Oryza sativa Os03g0689900, Tetratricopeptide repeat protein 38 [A0A0P0W2C1]

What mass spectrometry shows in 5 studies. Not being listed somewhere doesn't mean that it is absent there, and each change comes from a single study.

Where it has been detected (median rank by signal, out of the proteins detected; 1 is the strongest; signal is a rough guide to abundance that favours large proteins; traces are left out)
* leaf [#1900 of 7500 (3 studies, 1800 to 3200)]
* shoot (Oryza sativa with Rhizoctonia solani) [#2000 of 4300 (1 study)]
* shoot [#2100 of 4300 (1 study)]
* seed [#2600 of 6000 (1 study)]
* seedling [#2500 of 4200 (1 study)]

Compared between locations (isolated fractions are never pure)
* seed vs leaf — Oryza sativa — 1.6× lower (n=3)